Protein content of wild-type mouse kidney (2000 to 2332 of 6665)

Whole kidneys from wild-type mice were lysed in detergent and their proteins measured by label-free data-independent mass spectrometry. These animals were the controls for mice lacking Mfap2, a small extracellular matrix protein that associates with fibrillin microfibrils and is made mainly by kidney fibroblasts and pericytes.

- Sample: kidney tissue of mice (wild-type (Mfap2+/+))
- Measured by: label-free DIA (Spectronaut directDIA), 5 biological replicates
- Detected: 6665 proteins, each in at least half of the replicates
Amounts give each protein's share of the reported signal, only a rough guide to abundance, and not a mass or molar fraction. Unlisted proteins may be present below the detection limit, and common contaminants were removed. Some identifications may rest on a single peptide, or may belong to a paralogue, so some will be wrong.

2000. Ptk2 – Focal adhesion kinase 1	70 ppm
2001. Itih1 – Inter-alpha-trypsin inhibitor heavy chain H1	70 ppm
2002. Synj2bp – Synaptojanin-2-binding protein	70 ppm
2003. Cuta – Protein CutA	70 ppm
2004. Eif2s3x – Eukaryotic translation initiation factor 2 subunit 3, X-linked	70 ppm
2005. Vti1b – Vesicle transport through interaction with t-SNAREs homolog 1B	70 ppm
2006. Ctsa – Lysosomal protective protein	70 ppm
2007. Snx27 – Sorting nexin-27	70 ppm
2008. Spryd7 – SPRY domain-containing protein 7	70 ppm
2009. Sf3a3 – Splicing factor 3A subunit 3	70 ppm
2010. Oxsm – 3-oxoacyl-[acyl-carrier-protein] synthase, mitochondrial	70 ppm
2011. Dpys – Dihydropyrimidinase	70 ppm
2012. Gbp2 – Guanylate-binding protein 2	70 ppm
2013. Trappc6b – Trafficking protein particle complex subunit 6B	70 ppm
2014. Clcnkb – Chloride channel protein ClC-Kb	70 ppm
2015. Palld – Palladin	70 ppm
2016. Rras2 – Ras-related protein R-Ras2	70 ppm
2017. Clrn3 – Clarin-3	70 ppm
2018. Rbmx – RNA-binding motif protein, X chromosome	70 ppm
2019. Galns – N-acetylgalactosamine-6-sulfatase	70 ppm
2020. Emc4 – ER membrane protein complex subunit 4	69 ppm
2021. Nudt7 – Peroxisomal coenzyme A diphosphatase NUDT7	69 ppm
2022. Acot11 – Acyl-coenzyme A thioesterase 11	69 ppm
2023. Plekha6 – Pleckstrin homology domain-containing family A member 6	69 ppm
2024. Timm10 – Mitochondrial import inner membrane translocase subunit Tim10	69 ppm
2025. Chmp2b – Charged multivesicular body protein 2b	69 ppm
2026. Fkbp11 – Peptidyl-prolyl cis-trans isomerase FKBP11	69 ppm
2027. Faf2 – FAS-associated factor 2	69 ppm
2028. Ralgapb – Ral GTPase-activating protein subunit beta	69 ppm
2029. Abcb10 – ATP-binding cassette sub-family B member 10, mitochondrial	69 ppm
2030. Mrps14 – Small ribosomal subunit protein uS14m	69 ppm
2031. Glod5 – Glyoxalase domain-containing protein 5	69 ppm
2032. Magoh – Protein mago nashi homolog	69 ppm
2033. Echdc1 – Ethylmalonyl-CoA decarboxylase	69 ppm
2034. Pofut2 – GDP-fucose protein O-fucosyltransferase 2	69 ppm
2035. Slc5a8 – Sodium-coupled monocarboxylate transporter 1	69 ppm
2036. Q8VE95 – UPF0598 protein C8orf82 homolog	69 ppm
2037. Ptpra – Receptor-type tyrosine-protein phosphatase alpha	69 ppm
2038. Dnajc15 – DnaJ homolog subfamily C member 15	69 ppm
2039. Hnrnpl – Heterogeneous nuclear ribonucleoprotein L	69 ppm
2040. Sorbs2 – Sorbin and SH3 domain-containing protein 2	69 ppm
2041. Eif3e – Eukaryotic translation initiation factor 3 subunit E	69 ppm
2042. Cul3 – Cullin-3	69 ppm
2043. Casp6 – Caspase-6	69 ppm
2044. Actr10 – Actin-related protein 10	69 ppm
2045. Inpp1 – Inositol polyphosphate 1-phosphatase	69 ppm
2046. Mtres1 – Mitochondrial transcription rescue factor 1	69 ppm
2047. Cbr3 – Carbonyl reductase [NADPH] 3	68 ppm
2048. Acmsd – 2-amino-3-carboxymuconate-6-semialdehyde decarboxylase	68 ppm
2049. Kgd4 – Alpha-ketoglutarate dehydrogenase component 4	68 ppm
2050. Cul5 – Cullin-5	68 ppm
2051. Ckap5 – Cytoskeleton-associated protein 5	68 ppm
2052. Arpc3 – Actin-related protein 2/3 complex subunit 3	68 ppm
2053. Eif5b – Eukaryotic translation initiation factor 5B	68 ppm
2054. Pak1 – Serine/threonine-protein kinase PAK 1	68 ppm
2055. Pnpla8 – Calcium-independent phospholipase A2-gamma	68 ppm
2056. Cavin2 – Caveolae-associated protein 2	68 ppm
2057. Dmxl1 – DmX-like protein 1	68 ppm
2058. Nt5c3a – Cytosolic 5'-nucleotidase 3A	68 ppm
2059. Acsl4 – Long-chain-fatty-acid--CoA ligase 4	68 ppm
2060. Dera – Deoxyribose-phosphate aldolase	67 ppm
2061. Dmac2l – ATP synthase subunit s, mitochondrial	67 ppm
2062. Capn8 – Calpain-8	67 ppm
2063. Timm23 – Mitochondrial import inner membrane translocase subunit Tim23	67 ppm
2064. Ptbp3 – Polypyrimidine tract-binding protein 3	67 ppm
2065. Polr2b – DNA-directed RNA polymerase II subunit RPB2	67 ppm
2066. Sec61b – Protein transport protein Sec61 subunit beta	67 ppm
2067. Gda – Guanine deaminase	67 ppm
2068. Cops7a – COP9 signalosome complex subunit 7a	67 ppm
2069. Gaa – Lysosomal alpha-glucosidase	67 ppm
2070. Pygm – Glycogen phosphorylase, muscle form	67 ppm
2071. Prps1 – Ribose-phosphate pyrophosphokinase 1	67 ppm
2072. Arrb1 – Beta-arrestin-1	67 ppm
2073. Esyt2 – Extended synaptotagmin-2	67 ppm
2074. Slc44a2 – Choline transporter-like protein 2	67 ppm
2075. Srsf2 – Serine/arginine-rich splicing factor 2	67 ppm
2076. Glb1l – Beta-galactosidase-1-like protein	67 ppm
2077. Npepl1 – Probable aminopeptidase NPEPL1	66 ppm
2078. Serpinh1 – Serpin H1	66 ppm
2079. Mia2 – Melanoma inhibitory activity protein 2	66 ppm
2080. Nsdhl – Sterol-4-alpha-carboxylate 3-dehydrogenase, decarboxylating	66 ppm
2081. Ank2 – Ankyrin-2	66 ppm
2082. Mrpl34 – Large ribosomal subunit protein bL34m	66 ppm
2083. Psmd13 – 26S proteasome non-ATPase regulatory subunit 13	66 ppm
2084. Xpnpep3 – Xaa-Pro aminopeptidase 3	66 ppm
2085. Lsm12 – Protein LSM12	66 ppm
2086. Mrpl58 – Large ribosomal subunit protein mL62	66 ppm
2087. Pafah1b3 – Platelet-activating factor acetylhydrolase IB subunit alpha1	66 ppm
2088. Elavl1 – ELAV-like protein 1	66 ppm
2089. Pip4k2c – Phosphatidylinositol 5-phosphate 4-kinase type-2 gamma	66 ppm
2090. Pcyt1a – Choline-phosphate cytidylyltransferase A	66 ppm
2091. Cyp4a14 – Cytochrome P450 4A14	66 ppm
2092. S100a1 – Protein S100-A1	66 ppm
2093. Nt5e – 5'-nucleotidase	66 ppm
2094. Nudt2 – Bis(5'-nucleosyl)-tetraphosphatase [asymmetrical]	66 ppm
2095. Adam10 – Disintegrin and metalloproteinase domain-containing protein 10	65 ppm
2096. Akap9 – A-kinase anchor protein 9	65 ppm
2097. H2-D1 – H-2 class I histocompatibility antigen, D-B alpha chain	65 ppm
2098. Ice1 – Little elongation complex subunit 1	65 ppm
2099. Nudt8 – Mitochondrial coenzyme A diphosphatase NUDT8	65 ppm
2100. Snrpb/Snrpn – Small nuclear ribonucleoprotein-associated protein B	65 ppm
2101. Commd3 – COMM domain-containing protein 3	65 ppm
2102. Get3 – ATPase GET3	65 ppm
2103. Hectd1 – E3 ubiquitin-protein ligase HECTD1	65 ppm
2104. Mbd2 – Methyl-CpG-binding domain protein 2	65 ppm
2105. Cyp2s1 – Cytochrome P450 2S1	65 ppm
2106. Myo1b – Unconventional myosin-Ib	65 ppm
2107. Tbcb – Tubulin-folding cofactor B	65 ppm
2108. Rer1 – Protein RER1	65 ppm
2109. Pnpt1 – Polyribonucleotide nucleotidyltransferase 1, mitochondrial	65 ppm
2110. Man2a1 – Alpha-mannosidase 2	65 ppm
2111. Hdhd3 – Haloacid dehalogenase-like hydrolase domain-containing protein 3	65 ppm
2112. Bag6 – Large proline-rich protein BAG6	65 ppm
2113. Dpysl3 – Dihydropyrimidinase-related protein 3	65 ppm
2114. Tfrc – Transferrin receptor protein 1	65 ppm
2115. Rcc1 – Regulator of chromosome condensation	65 ppm
2116. Podxl – Podocalyxin	65 ppm
2117. Ap3m1 – AP-3 complex subunit mu-1	65 ppm
2118. Q9CRC3 – UPF0235 protein C15orf40 homolog	65 ppm
2119. Ppp2r2a – Serine/threonine-protein phosphatase 2A 55 kDa regulatory subunit B alpha isoform	65 ppm
2120. Glyr1 – Cytokine-like nuclear factor N-PAC	65 ppm
2121. Sco2 – Protein SCO2 homolog, mitochondrial	65 ppm
2122. Iyd – Iodotyrosine deiodinase 1	65 ppm
2123. Msi2 – RNA-binding protein Musashi homolog 2	65 ppm
2124. Mcrip1 – Mapk-regulated corepressor-interacting protein 1	65 ppm
2125. St6galnac2 – Alpha-N-acetylgalactosaminide alpha-2,6-sialyltransferase 2	64 ppm
2126. Dock1 – Dedicator of cytokinesis protein 1	64 ppm
2127. Krtcap2 – Dolichyl-diphosphooligosaccharide--protein glycosyltransferase subunit KCP2	64 ppm
2128. Mesd – LRP chaperone MESD	64 ppm
2129. Ndrg2 – Protein NDRG2	64 ppm
2130. Cbx3 – Chromobox protein homolog 3	64 ppm
2131. Rab10 – Ras-related protein Rab-10	64 ppm
2132. Cnn1 – Calponin-1	64 ppm
2133. Fam98a – Protein FAM98A	64 ppm
2134. Tomm5 – Mitochondrial import receptor subunit TOM5 homolog	64 ppm
2135. Rasip1 – Ras-interacting protein 1	64 ppm
2136. Nucb2 – Nucleobindin-2	64 ppm
2137. Rbm25 – RNA-binding protein 25	64 ppm
2138. Pex11g – Peroxisomal membrane protein 11C	64 ppm
2139. Tpr – Nucleoprotein TPR	64 ppm
2140. Mrpl13 – Large ribosomal subunit protein uL13m	64 ppm
2141. Gfm2 – Ribosome-releasing factor 2, mitochondrial	64 ppm
2142. Adprs – ADP-ribosylhydrolase ARH3	64 ppm
2143. Edf1 – Endothelial differentiation-related factor 1	64 ppm
2144. Ddx42 – ATP-dependent RNA helicase DDX42	64 ppm
2145. Rrp1b – Ribosomal RNA processing protein 1 homolog B	64 ppm
2146. Slco1a6 – Solute carrier organic anion transporter family member 1A6	64 ppm
2147. Rheb – GTP-binding protein Rheb	63 ppm
2148. Mtco1 – Cytochrome c oxidase subunit 1	63 ppm
2149. Cdh2 – Cadherin-2	63 ppm
2150. Ccdc90b – Coiled-coil domain-containing protein 90B, mitochondrial	63 ppm
2151. Mrpl18 – Large ribosomal subunit protein uL18m	63 ppm
2152. Pex19 – Peroxisomal biogenesis factor 19	63 ppm
2153. Cbs – Cystathionine beta-synthase	63 ppm
2154. Aqp4 – Aquaporin-4	63 ppm
2155. Slc6a6 – Sodium- and chloride-dependent taurine transporter	63 ppm
2156. Me3 – NADP-dependent malic enzyme, mitochondrial	63 ppm
2157. Csnk2a1 – Casein kinase II subunit alpha	63 ppm
2158. Gmpr – GMP reductase 1	63 ppm
2159. Trim25 – E3 ubiquitin/ISG15 ligase TRIM25	63 ppm
2160. Fbxo22 – F-box only protein 22	63 ppm
2161. Czib – CXXC motif containing zinc binding protein	63 ppm
2162. Pspc1 – Paraspeckle component 1	63 ppm
2163. Akr1c13 – Aldo-keto reductase family 1 member C13	63 ppm
2164. Sigmar1 – Sigma non-opioid intracellular receptor 1	63 ppm
2165. Flot2 – Flotillin-2	63 ppm
2166. Pdxdc1 – Pyridoxal-dependent decarboxylase domain-containing protein 1	63 ppm
2167. Ric8a – Chaperone Ric-8A	63 ppm
2168. Mgst1 – Microsomal glutathione S-transferase 1	63 ppm
2169. Stau1 – Double-stranded RNA-binding protein Staufen homolog 1	63 ppm
2170. Tmx3 – Protein disulfide-isomerase TMX3	63 ppm
2171. Tbc1d9b – TBC1 domain family member 9B	63 ppm
2172. Ubxn4 – UBX domain-containing protein 4	63 ppm
2173. Scrn3 – Secernin-3	63 ppm
2174. Pkn2 – Serine/threonine-protein kinase N2	63 ppm
2175. Smc1a – Structural maintenance of chromosomes protein 1A	63 ppm
2176. Sirt5 – NAD-dependent protein deacylase sirtuin-5, mitochondrial	63 ppm
2177. Efl1 – Elongation factor-like GTPase 1	63 ppm
2178. Nudt21 – Cleavage and polyadenylation specificity factor subunit 5	63 ppm
2179. Dctn6 – Dynactin subunit 6	62 ppm
2180. Amn – Protein amnionless	62 ppm
2181. Mfn2 – Mitofusin-2	62 ppm
2182. Afg1l – AFG1-like ATPase	62 ppm
2183. Pitpnb – Phosphatidylinositol transfer protein beta isoform	62 ppm
2184. Aldh3a1 – Aldehyde dehydrogenase, dimeric NADP-preferring	62 ppm
2185. Clip1 – CAP-Gly domain-containing linker protein 1	62 ppm
2186. Erap1 – Endoplasmic reticulum aminopeptidase 1	62 ppm
2187. Mrps26 – Small ribosomal subunit protein mS26	62 ppm
2188. Fkbp8 – Peptidyl-prolyl cis-trans isomerase FKBP8	62 ppm
2189. Serhl – Serine hydrolase-like protein	62 ppm
2190. Snap47 – Synaptosomal-associated protein 47	62 ppm
2191. Srsf3 – Serine/arginine-rich splicing factor 3	62 ppm
2192. Thrap3 – Thyroid hormone receptor-associated protein 3	62 ppm
2193. Cst3 – Cystatin-C	62 ppm
2194. Ldah – Lipid droplet-associated hydrolase	62 ppm
2195. Sel1l – Protein sel-1 homolog 1	62 ppm
2196. Coq8a – Atypical kinase COQ8A, mitochondrial	62 ppm
2197. Slc16a10 – Monocarboxylate transporter 10	62 ppm
2198. Ubr4 – E3 ubiquitin-protein ligase UBR4	62 ppm
2199. Slc7a7 – Y+L amino acid transporter 1	62 ppm
2200. Cux1 – Protein CASP	62 ppm
2201. Fmnl2 – Formin-like protein 2	62 ppm
2202. Gtf2i – General transcription factor II-I	62 ppm
2203. Ublcp1 – Ubiquitin-like domain-containing CTD phosphatase 1	62 ppm
2204. Hnrnpul1 – Heterogeneous nuclear ribonucleoprotein U-like protein 1	62 ppm
2205. Pfn3 – Profilin-3	62 ppm
2206. Myo5b – Unconventional myosin-Vb	62 ppm
2207. Sncg – Gamma-synuclein	62 ppm
2208. Arpc5 – Actin-related protein 2/3 complex subunit 5	62 ppm
2209. Nap1l4 – Nucleosome assembly protein 1-like 4	62 ppm
2210. Cdk5 – Cyclin-dependent kinase 5	62 ppm
2211. Eefsec – Selenocysteine-specific elongation factor	61 ppm
2212. Pnkd – Probable thioesterase PNKD	61 ppm
2213. Cops6 – COP9 signalosome complex subunit 6	61 ppm
2214. Dctn5 – Dynactin subunit 5	61 ppm
2215. Lrrc57 – Leucine-rich repeat-containing protein 57	61 ppm
2216. Exoc7 – Exocyst complex component 7	61 ppm
2217. Ddx17 – Probable ATP-dependent RNA helicase DDX17	61 ppm
2218. Csk – Tyrosine-protein kinase CSK	61 ppm
2219. Reep6 – Receptor expression-enhancing protein 6	61 ppm
2220. Ranbp2 – E3 SUMO-protein ligase RanBP2	61 ppm
2221. Clmn – Calmin	61 ppm
2222. Tmem167a – Protein kish-A	61 ppm
2223. Mrps7 – Small ribosomal subunit protein uS7m	61 ppm
2224. Znf335 – Zinc finger protein 335	61 ppm
2225. Coq4 – Ubiquinone biosynthesis protein COQ4 homolog, mitochondrial	61 ppm
2226. Ier3ip1 – Immediate early response 3-interacting protein 1	61 ppm
2227. Mtor – Serine/threonine-protein kinase mTOR	61 ppm
2228. Cdc42bpb – Serine/threonine-protein kinase MRCK beta	61 ppm
2229. Nedd4 – E3 ubiquitin-protein ligase NEDD4	61 ppm
2230. Uap1 – UDP-N-acetylhexosamine pyrophosphorylase	61 ppm
2231. Dhrs11 – Dehydrogenase/reductase SDR family member 11	61 ppm
2232. Trmt112 – Multifunctional methyltransferase subunit TRM112-like protein	61 ppm
2233. Tjp2 – Tight junction protein 2	61 ppm
2234. Epcam – Epithelial cell adhesion molecule	61 ppm
2235. Cds2 – Phosphatidate cytidylyltransferase 2	61 ppm
2236. Mttp – Microsomal triglyceride transfer protein large subunit	60 ppm
2237. Wbp2 – WW domain-binding protein 2	60 ppm
2238. Plaa – Phospholipase A-2-activating protein	60 ppm
2239. Mob4 – MOB-like protein phocein	60 ppm
2240. Aimp2 – Aminoacyl tRNA synthase complex-interacting multifunctional protein 2	60 ppm
2241. Rplp1 – Large ribosomal subunit protein P1	60 ppm
2242. C4b – Complement C4-B	60 ppm
2243. Coq5 – 2-methoxy-6-polyprenyl-1,4-benzoquinol methylase, mitochondrial	60 ppm
2244. Atg3 – Ubiquitin-like-conjugating enzyme ATG3	60 ppm
2245. Ppp2r5e – Serine/threonine-protein phosphatase 2A 56 kDa regulatory subunit epsilon isoform	60 ppm
2246. Sf3b6 – Splicing factor 3B subunit 6	60 ppm
2247. Tomm40 – Mitochondrial import receptor subunit TOM40 homolog	60 ppm
2248. Romo1 – Reactive oxygen species modulator 1	60 ppm
2249. Nectin3 – Nectin-3	60 ppm
2250. Timm22 – Mitochondrial import inner membrane translocase subunit Tim22	60 ppm
2251. Anp32e – Acidic leucine-rich nuclear phosphoprotein 32 family member E	60 ppm
2252. Blmh – Bleomycin hydrolase	60 ppm
2253. Slc22a8 – Organic anion transporter 3	60 ppm
2254. Cyp20a1 – Cytochrome P450 20A1	60 ppm
2255. Gfus – GDP-L-fucose synthase	60 ppm
2256. S100a13 – Protein S100-A13	60 ppm
2257. Htt – Huntingtin	60 ppm
2258. Tpm2 – Tropomyosin beta chain	60 ppm
2259. Ptbp1 – Polypyrimidine tract-binding protein 1	60 ppm
2260. Slc7a8 – Large neutral amino acids transporter small subunit 2	60 ppm
2261. Eif4a3 – Eukaryotic initiation factor 4A-III	60 ppm
2262. Plp2 – Proteolipid protein 2	60 ppm
2263. Thoc2 – THO complex subunit 2	60 ppm
2264. Txnrd3 – Thioredoxin reductase 3	60 ppm
2265. Ttll8 – Protein monoglycylase TTLL8	60 ppm
2266. Mrps9 – Small ribosomal subunit protein uS9m	60 ppm
2267. Atp13a1 – Endoplasmic reticulum transmembrane helix translocase	60 ppm
2268. Ppox – Protoporphyrinogen oxidase	60 ppm
2269. Macrod1 – ADP-ribose glycohydrolase MACROD1	60 ppm
2270. Pgpep1 – Pyroglutamyl-peptidase 1	60 ppm
2271. Umps – Uridine 5'-monophosphate synthase	60 ppm
2272. Washc1 – WASH complex subunit 1	60 ppm
2273. Sart3 – Spliceosome associated factor 3, U4/U6 recycling protein	59 ppm
2274. Psmf1 – Proteasome inhibitor PI31 subunit	59 ppm
2275. Clcnka – Chloride channel protein ClC-Ka	59 ppm
2276. Tom1 – Target of Myb1 membrane trafficking protein	59 ppm
2277. Mrpl49 – Large ribosomal subunit protein mL49	59 ppm
2278. Ptpmt1 – Phosphatidylglycerophosphatase and protein-tyrosine phosphatase 1	59 ppm
2279. Dgat1 – Diacylglycerol O-acyltransferase 1	59 ppm
2280. Slc25a46 – Mitochondrial outer membrane protein SLC25A46	59 ppm
2281. Atxn7l3b – Ataxin-7-like protein 3B	59 ppm
2282. Nme3 – Nucleoside diphosphate kinase 3	59 ppm
2283. Yes1 – Tyrosine-protein kinase Yes	59 ppm
2284. Tnks1bp1 – 182 kDa tankyrase-1-binding protein	59 ppm
2285. Rap2c – Ras-related protein Rap-2c	59 ppm
2286. Macf1 – Microtubule-actin cross-linking factor 1, isoforms 1/2/3/4	59 ppm
2287. Ttc4 – Tetratricopeptide repeat protein 4	59 ppm
2288. Sphk1 – Sphingosine kinase 1	59 ppm
2289. Map1s – Microtubule-associated protein 1S	59 ppm
2290. Rab22a – Ras-related protein Rab-22A	59 ppm
2291. Atpaf2 – ATP synthase mitochondrial F1 complex assembly factor 2	59 ppm
2292. Mospd2 – Motile sperm domain-containing protein 2	59 ppm
2293. Arhgap17 – Rho GTPase-activating protein 17	58 ppm
2294. Tubb6 – Tubulin beta-6 chain	58 ppm
2295. Rab3ip – Rab-3A-interacting protein	58 ppm
2296. Etfrf1 – Electron transfer flavoprotein regulatory factor 1	58 ppm
2297. Zmpste24 – CAAX prenyl protease 1 homolog	58 ppm
2298. Ccdc6 – Coiled-coil domain-containing protein 6	58 ppm
2299. Dctn3 – Dynactin subunit 3	58 ppm
2300. Nhlrc2 – NHL repeat-containing protein 2	58 ppm
2301. Ppp1r7 – Protein phosphatase 1 regulatory subunit 7	58 ppm
2302. Iba57 – Iron-sulfur cluster assembly factor IBA57, mitochondrial	58 ppm
2303. Luc7l3 – Luc7-like protein 3	58 ppm
2304. Gopc – Golgi-associated PDZ and coiled-coil motif-containing protein	58 ppm
2305. Nudcd3 – NudC domain-containing protein 3	58 ppm
2306. Tmed5 – Transmembrane emp24 domain-containing protein 5	58 ppm
2307. Afm – Afamin	58 ppm
2308. Adpgk – ADP-dependent glucokinase	58 ppm
2309. Dek – Protein DEK	58 ppm
2310. Polr2a – DNA-directed RNA polymerase II subunit RPB1	58 ppm
2311. Serpinb1a – Leukocyte elastase inhibitor A	58 ppm
2312. Fads3 – Fatty acid desaturase 3	58 ppm
2313. Pllp – Plasmolipin	58 ppm
2314. Sdsl – Serine dehydratase-like	58 ppm
2315. Cab39 – Calcium-binding protein 39	58 ppm
2316. Trmu – Mitochondrial tRNA-specific 2-thiouridylase 1	58 ppm
2317. Serpinb6 – Serpin B6	58 ppm
2318. Wdr37 – WD repeat-containing protein 37	57 ppm
2319. Arln – Sarcoplasmic/endoplasmic reticulum calcium ATPase regulator ARLN	57 ppm
2320. Dnph1 – 5-hydroxymethyl-dUMP N-hydrolase	57 ppm
2321. Prkaca – cAMP-dependent protein kinase catalytic subunit alpha	57 ppm
2322. Itih3 – Inter-alpha-trypsin inhibitor heavy chain H3	57 ppm
2323. Lztfl1 – Leucine zipper transcription factor-like protein 1	57 ppm
2324. Rab9a – Ras-related protein Rab-9A	57 ppm
2325. Slc22a13 – Solute carrier family 22 member 13	57 ppm
2326. Sap18 – Histone deacetylase complex subunit SAP18	57 ppm
2327. Bid – BH3-interacting domain death agonist	57 ppm
2328. Tm9sf3 – Transmembrane 9 superfamily member 3	57 ppm
2329. Parvb – Beta-parvin	57 ppm
2330. Azgp1 – Zinc-alpha-2-glycoprotein	57 ppm
2331. Gfer – FAD-linked sulfhydryl oxidase ALR	57 ppm
2332. Cpsf4 – Cleavage and polyadenylation specificity factor subunit 4	57 ppm